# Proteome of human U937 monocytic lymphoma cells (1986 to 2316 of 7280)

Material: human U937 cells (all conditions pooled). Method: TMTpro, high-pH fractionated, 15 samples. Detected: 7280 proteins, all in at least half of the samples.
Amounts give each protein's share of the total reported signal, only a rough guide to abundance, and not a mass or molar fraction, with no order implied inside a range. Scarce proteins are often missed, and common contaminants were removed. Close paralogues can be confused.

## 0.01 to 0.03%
Aladin (AAAS); Acetoacetyl-CoA synthetase (AACS); Protein AATF (AATF); Palmitoyl-protein thioesterase ABHD10, mitochondrial (ABHD10); Peroxisomal acyl-coenzyme A oxidase 1 (ACOX1); Low molecular weight phosphotyrosine protein phosphatase (ACP1); Acetyl-coenzyme A synthetase 2-like, mitochondrial (ACSS1); Proteasomal ubiquitin receptor ADRM1 (ADRM1); Aldehyde dehydrogenase X, mitochondrial (ALDH1B1); Anaphase-promoting complex subunit 1 (ANAPC1); Serine/threonine-protein phosphatase 6 regulatory ankyrin repeat subunit A (ANKRD28); AP-2 complex subunit alpha-2 (AP2A2); Apoptotic protease-activating factor 1 (APAF1); Arf-GAP with Rho-GAP domain, ANK repeat and PH domain-containing protein 1 (ARAP1).
ADP-ribosylation factor 1 (ARF1); Brefeldin A-inhibited guanine nucleotide-exchange protein 1 (ARFGEF1); Rho GTPase-activating protein 17 (ARHGAP17); E3 ubiquitin-protein ligase ARIH1 (ARIH1); E3 ubiquitin-protein ligase ARIH2 (ARIH2); Acid ceramidase (ASAH1); Argininosuccinate lyase (ASL); Sodium/potassium-transporting ATPase subunit alpha-3 (ATP1A3); Plasma membrane calcium-transporting ATPase 4 (ATP2B4); ATPase inhibitor, mitochondrial (ATP5IF1); Beta-2-microglobulin (B2M); BRISC and BRCA1-A complex member 2 (BABAM2); BAG family molecular chaperone regulator 2 (BAG2); BCL-6 corepressor (BCOR).
Bridge-like lipid transfer protein family member 3A (BLTP3A); Integrator complex assembly factor BRAT1 (BRAT1); Bromodomain-containing protein 2 (BRD2); BUD13 homolog (BUD13); Splicing factor Cactin (CACTIN); F-actin-capping protein subunit alpha-2 (CAPZA2); Caspase-1 (CASP1); Caspase-8 (CASP8); Calpastatin (CAST); Coiled-coil domain-containing protein 88B (CCDC88B); Cell division cycle protein 23 homolog (CDC23); Cell division cycle-associated protein 2 (CDCA2); Borealin (CDCA8); Cyclin-dependent kinase 5 (CDK5).
Cilia- and flagella-associated protein 298 (CFAP298); Chromodomain-helicase-DNA-binding protein 8 (CHD8); Serine/threonine-protein kinase Chk1 (CHEK1); Serine/threonine-protein kinase Chk2 (CHEK2); Chitinase domain-containing protein 1 (CHID1); Charged multivesicular body protein 1a (CHMP1A); Charged multivesicular body protein 2a (CHMP2A); Cold-inducible RNA-binding protein (CIRBP); Cytoskeleton-associated protein 2 (CKAP2); CAP-Gly domain-containing linker protein 1 (CLIP1); Methylosome subunit pICln (CLNS1A); ATP-dependent Clp protease proteolytic subunit, mitochondrial (CLPP); Lipid scramblase CLPTM1L (CLPTM1L); Claspin (CLSPN).
Cytochrome c oxidase assembly factor 7 (COA7); Bifunctional coenzyme A synthase (COASY); COP9 signalosome complex subunit 6 (COPS6); Cytochrome c oxidase subunit 6C (COX6C); Casein kinase I isoform alpha (CSNK1A1); Cleavage stimulation factor subunit 1 (CSTF1); Cathepsin B (CTSB); Cathepsin Z (CTSZ); CUE domain-containing protein 2 (CUEDC2); Spliceosome-associated protein CWC15 homolog (CWC15); Cytochrome c1, heme protein, mitochondrial (CYC1); Small ribosomal subunit protein mS29 (DAP3); Lipoamide acyltransferase component of branched-chain alpha-keto acid dehydrogenase complex, mitochondrial (DBT); Probable ATP-dependent RNA helicase DDX49 (DDX49).
Density-regulated protein (DENR); DNA fragmentation factor subunit alpha (DFFA); Diacylglycerol kinase zeta (DGKZ); Disco-interacting protein 2 homolog B (DIP2B); DnaJ homolog subfamily C member 1 (DNAJC1); Protein DOP1B (DOP1B); Developmentally-regulated GTP-binding protein 2 (DRG2); Enoyl-CoA delta isomerase 2 (ECI2); Enhancer of mRNA-decapping protein 3 (EDC3); Selenocysteine-specific elongation factor (EEFSEC); Interferon-induced, double-stranded RNA-activated protein kinase (EIF2AK2); Translation initiation factor eIF2B subunit epsilon (EIF2B5); Elongin-A (ELOA); Ribosomal RNA small subunit methyltransferase NEP1 (EMG1).
Echinoderm microtubule-associated protein-like 2 (EML2); Erbin (ERBIN); 3'-5' exoribonuclease 1 (ERI1); Erlin-2 (ERLIN2); Electron transfer flavoprotein-ubiquinone oxidoreductase, mitochondrial (ETFDH); Exocyst complex component 8 (EXOC8); Protein FAM114A2 (FAM114A2); Protein FAM162A (FAM162A); Protein FAM98A (FAM98A); Protein FAM98B (FAM98B); F-BAR and double SH3 domains protein 2 (FCHSD2); Ferrochelatase, mitochondrial (FECH); FH1/FH2 domain-containing protein 1 (FHOD1); Peptidyl-prolyl cis-trans isomerase FKBP8 (FKBP8).
Forkhead box protein K2 (FOXK2); FAD-dependent oxidoreductase domain-containing protein 1 (FOXRED1); Ferritin light chain (FTL); Alpha-(1,6)-fucosyltransferase (FUT8); Lysosomal alpha-glucosidase (GAA); UDP-glucose 4-epimerase (GALE); H/ACA ribonucleoprotein complex subunit 1 (GAR1); Glutamate--cysteine ligase catalytic subunit (GCLC); ATPase GET3 (GET3); Glycerol kinase (GK); Guanine nucleotide-binding protein G(s) subunit alpha isoforms XLas (GNAS); Guanine nucleotide-binding protein-like 3-like protein (GNL3L); N-acetylglucosamine-6-sulfatase (GNS); Golgi integral membrane protein 4 (GOLIM4).
Glutathione peroxidase 1 (GPX1); Phospholipid hydroperoxide glutathione peroxidase GPX4 (GPX4); Glyoxylate reductase/hydroxypyruvate reductase (GRHPR); Glutamate-rich WD repeat-containing protein 1 (GRWD1); General transcription factor 3C polypeptide 3 (GTF3C3); Histone H2A type 2-B (H2AC21); Histone H2A.V (H2AZ2); Very-long-chain (3R)-3-hydroxyacyl-CoA dehydratase 3 (HACD3); HEAT repeat-containing protein 3 (HEATR3); Probable E3 ubiquitin-protein ligase HERC4 (HERC4); Adenosine 5'-monophosphoramidase HINT1 (HINT1); Heterogeneous nuclear ribonucleoprotein L-like (HNRNPLL); Protein HTATIP2 (HTATIP2); NF-kappa-B essential modulator (IKBKG).
Inosine-5'-monophosphate dehydrogenase 1 (IMPDH1); Type II inositol 1,4,5-trisphosphate 5-phosphatase (INPP5B); Integrator complex subunit 3 (INTS3); Integrator complex subunit 4 (INTS4); Importin-11 (IPO11); Importin-8 (IPO8); IST1 homolog (IST1); Pre-mRNA-splicing factor ISY1 homolog (ISY1); Integrin alpha-M (ITGAM); Inositol 1,4,5-trisphosphate-gated calcium channel ITPR1 (ITPR1); Probable JmjC domain-containing histone demethylation protein 2C (JMJD1C); Jupiter microtubule associated homolog 1 (JPT1); Histone acetyltransferase KAT8 (KAT8); Uncharacterized protein KIAA1143 (KIAA1143).
Kinesin-like protein KIF20A (KIF20A); DNA/RNA-binding protein KIN17 (KIN); Importin subunit alpha-5 (KPNA1); Importin subunit alpha-3 (KPNA4); Kynurenine--oxoglutarate transaminase 3 (KYAT3); Lysosome-associated membrane glycoprotein 2 (LAMP2); LEM domain-containing protein 2 (LEMD2); LIM domain and actin-binding protein 1 (LIMA1); Leucyl-cystinyl aminopeptidase (LNPEP); Lysophosphatidylcholine acyltransferase 2 (LPCAT2); Lipopolysaccharide-responsive and beige-like anchor protein (LRBA); Protein LSM14 homolog A (LSM14A); Lymphocyte-specific protein 1 (LSP1); Protein LTV1 homolog (LTV1).
Leucine zipper transcription factor-like protein 1 (LZTFL1); m-AAA protease-interacting protein 1, mitochondrial (MAIP1); Mitogen-activated protein kinase kinase kinase kinase 4 (MAP4K4); Methyl-CpG-binding domain protein 3 (MBD3); Membrane-bound acylglycerophosphatidylinositol O-acyltransferase MBOAT7 (MBOAT7); Mediator of RNA polymerase II transcription subunit 12 (MED12); Mediator of RNA polymerase II transcription subunit 14 (MED14); Mediator of RNA polymerase II transcription subunit 23 (MED23); MICOS complex subunit MIC13 (MICOS13); Methylmalonyl-CoA mutase, mitochondrial (MMUT); MOB kinase activator 1B (MOB1B); Methylthioribose-1-phosphate isomerase (MRI1); Large ribosomal subunit protein mL38 (MRPL38); Large ribosomal subunit protein mL66 (MRPS18A).
Small ribosomal subunit protein mS22 (MRPS22); Small ribosomal subunit protein mS27 (MRPS27); Small ribosomal subunit protein mS31 (MRPS31); Small ribosomal subunit protein uS7m (MRPS7); Small ribosomal subunit protein uS9m (MRPS9); Mitochondrial carrier homolog 2 (MTCH2); N-alpha-acetyltransferase 10 (NAA10); NEDD8-activating enzyme E1 regulatory subunit (NAE1); Nucleosome assembly protein 1-like 4 (NAP1L4); Neurochondrin (NCDN); Nuclear receptor coactivator 5 (NCOA5); Nuclear receptor corepressor 2 (NCOR2); NADH dehydrogenase [ubiquinone] 1 alpha subcomplex subunit 9, mitochondrial (NDUFA9); NADH dehydrogenase [ubiquinone] 1 beta subcomplex subunit 10 (NDUFB10).
NADH dehydrogenase [ubiquinone] flavoprotein 2, mitochondrial (NDUFV2); Adaptin ear-binding coat-associated protein 2 (NECAP2); Protein NEDD1 (NEDD1); Neurofibromin (NF1); Peptide-N(4)-(N-acetyl-beta-glucosaminyl)asparagine amidase (NGLY1); NHL repeat-containing protein 2 (NHLRC2); RNA-binding protein NOB1 (NOB1); U3 small nucleolar RNA-associated protein NOL7 (NOL7); Nucleolar protein 8 (NOL8); Nitric oxide synthase-interacting protein (NOSIP); 28S rRNA (cytosine-C(5))-methyltransferase (NSUN5); Oxidized purine nucleoside triphosphate hydrolase (NUDT1); Protein numb homolog (NUMB); Nucleoporin p58/p45 (NUP58).
Nuclear pore glycoprotein p62 (NUP62); Mitochondrial inner membrane protein OXA1L (OXA1L); Prolyl 3-hydroxylase 1 (P3H1); PAX3- and PAX7-binding protein 1 (PAXBP1); Poly(rC)-binding protein 2 (PCBP2); Choline-phosphate cytidylyltransferase A (PCYT1A); Pyruvate dehydrogenase protein X component, mitochondrial (PDHX); Protein disulfide-isomerase A5 (PDIA5); Pyruvate dehydrogenase phosphatase regulatory subunit, mitochondrial (PDPR); Pyridoxal kinase (PDXK); Peroxisomal membrane protein PEX14 (PEX14); PHD finger protein 14 (PHF14); Phosphorylase b kinase regulatory subunit beta (PHKB); Phosphatidylinositol 4-kinase alpha (PI4KA).
Phosphatidylinositol 4,5-bisphosphate 3-kinase catalytic subunit gamma isoform (PIK3CG); PIN2/TERF1-interacting telomerase inhibitor 1 (PINX1); Pyridoxal phosphate homeostasis protein (PLPBP); Plastin-1 (PLS1); Phosphomevalonate kinase (PMVK); DNA polymerase alpha subunit B (POLA2); DNA-directed RNA polymerase III subunit RPC2 (POLR3B); Liprin-alpha-1 (PPFIA1); Peptidyl-prolyl cis-trans isomerase E (PPIE); RING-type E3 ubiquitin-protein ligase PPIL2 (PPIL2); Polyglutamine-binding protein 1 (PQBP1); Protein regulator of cytokinesis 1 (PRC1); DNA primase large subunit (PRIM2); cAMP-dependent protein kinase catalytic subunit alpha (PRKACA).
Pre-mRNA-processing factor 39 (PRPF39); Ribose-phosphate pyrophosphokinase 1 (PRPS1); Proteasome subunit beta type-6 (PSMB6); 26S proteasome non-ATPase regulatory subunit 9 (PSMD9); Phosphatidylserine synthase 1 (PTDSS1); Prostaglandin E synthase 2 (PTGES2); Serine/threonine-protein phosphatase 2A activator (PTPA); Pseudouridylate synthase 1 homolog (PUS1); Transcriptional regulator QRICH1 (QRICH1); Ras-related protein Rab-5C (RAB5C); Ras-related protein Rab-8A (RAB8A); Rac GTPase-activating protein 1 (RACGAP1); RalA-binding protein 1 (RALBP1); Rap guanine nucleotide exchange factor 6 (RAPGEF6).
Ras GTPase-activating protein 1 (RASA1); RB1-inducible coiled-coil protein 1 (RB1CC1); Retinoblastoma-binding protein 5 (RBBP5); RNA-binding protein 8A (RBM8A); RNA 3'-terminal phosphate cyclase-like protein (RCL1); Retinol dehydrogenase 11 (RDH11); Receptor expression-enhancing protein 5 (REEP5); RNA exonuclease 4 (REXO4); Rho-related GTP-binding protein RhoG (RHOG); Ribosomal oxygenase 2 (RIOX2); Ribonuclease T2 (RNASET2); mRNA-capping enzyme (RNGTT); Ribosome production factor 2 homolog (RPF2); Ribose-5-phosphate isomerase (RPIA).
Large ribosomal subunit protein uL10 (RPLP0); Ubiquitin-ribosomal protein eS31 fusion protein (RPS27A); Ras-responsive element-binding protein 1 (RREB1); RRP15-like protein (RRP15); Serine/Arginine-related protein 53 (RSRC1); Reticulon-4 (RTN4); Runt-related transcription factor 1 (RUNX1); Protein S100-A6 (S100A6); SAP30-binding protein (SAP30BP); Splicing factor, arginine/serine-rich 19 (SCAF1); N-terminal kinase-like protein (SCYL1); SCY1-like protein 2 (SCYL2); Signal peptidase complex catalytic subunit SEC11A (SEC11A); Translocation protein SEC62 (SEC62).
Signal-induced proliferation-associated protein 1 (SIPA1); Src kinase-associated phosphoprotein 2 (SKAP2); Histone RNA hairpin-binding protein (SLBP); Tricarboxylate transport protein, mitochondrial (SLC25A1); Mitochondrial dicarboxylate carrier (SLC25A10); Mitochondrial 2-oxoglutarate/malate carrier protein (SLC25A11); Sarcolemmal membrane-associated protein (SLMAP); Synaptosomal-associated protein 23 (SNAP23); Small nuclear ribonucleoprotein-associated proteins B and B' (SNRPB); Small nuclear ribonucleoprotein Sm D3 (SNRPD3); NHP2-like protein 1 (SNU13); Sperm-associated antigen 5 (SPAG5); Maspardin (SPG21); Serum response factor-binding protein 1 (SRFBP1).
Cohesin subunit SA-1 (STAG1); Signal transducer and activator of transcription 3 (STAT3); Serine/threonine-protein kinase 4 (STK4); Syntaxin-5 (STX5); SURP and G-patch domain-containing protein 1 (SUGP1); Sulfotransferase 1A1 (SULT1A1); SUN domain-containing protein 1 (SUN1); TATA-binding protein-associated factor 2N (TAF15); Transcription initiation factor TFIID subunit 6 (TAF6); Antigen peptide transporter 1 (TAP1); Threonine--tRNA ligase, mitochondrial (TARS2); Testis-expressed protein 10 (TEX10); Protein THEMIS2 (THEMIS2); Nucleolysin TIAR (TIAL1).
TIP41-like protein (TIPRL); Transmembrane protein 33 (TMEM33); Target of EGR1 protein 1 (TOE1); TRAF3-interacting JNK-activating modulator (TRAF3IP3); Trafficking protein particle complex subunit 11 (TRAPPC11); Pachytene checkpoint protein 2 homolog (TRIP13); Telomerase RNA component interacting RNase (TRIR); Tubulin gamma-1 chain (TUBG1); Thioredoxin domain-containing protein 17 (TXNDC17); Ubiquitin-conjugating enzyme E2 variant 2 (UBE2V2); Ubiquitin-protein ligase E3C (UBE3C); Ubiquitin-like domain-containing CTD phosphatase 1 (UBLCP1); E3 ubiquitin-protein ligase UBR2 (UBR2); UBX domain-containing protein 4 (UBXN4).
Cytochrome b-c1 complex subunit 8 (UQCRQ); Ubiquitin carboxyl-terminal hydrolase 19 (USP19); Probable U3 small nucleolar RNA-associated protein 11 (UTP11); Protein VAC14 homolog (VAC14); Vesicle-associated membrane protein 7 (VAMP7); Vacuolar protein sorting-associated protein 33A (VPS33A); Vacuolar protein-sorting-associated protein 36 (VPS36); Vam6/Vps39-like protein (VPS39); Vacuolar protein sorting-associated protein 45 (VPS45); Actin nucleation-promoting factor WAS (WAS); Actin-binding protein WASF2 (WASF2); WD repeat-containing protein 5 (WDR5); WD repeat-containing protein 82 (WDR82); DNA repair protein complementing XP-C cells (XPC).
Exportin-4 (XPO4); DNA repair protein XRCC1 (XRCC1); YTH domain-containing family protein 2 (YTHDF2); Zinc finger CCCH domain-containing protein 4 (ZC3H4); Zinc finger CCHC domain-containing protein 8 (ZCCHC8); Zinc finger protein 318 (ZNF318); Zinc finger protein 609 (ZNF609); Cytoplasmic 60S subunit biogenesis factor ZNF622 (ZNF622); Zinc finger protein 644 (ZNF644).